# NAD dependent epimerase/dehydratase (NCU07468) in Neurospora crassa

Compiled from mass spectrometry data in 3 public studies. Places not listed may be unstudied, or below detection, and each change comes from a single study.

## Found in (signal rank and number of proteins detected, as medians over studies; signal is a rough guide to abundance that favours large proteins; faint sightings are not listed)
- mycelium | #760 of 3600 (1 study)
- cultured cells | #910 of 3200 (2 studies, 700 to 1100)
- conidia | #1300 of 3600 (1 study)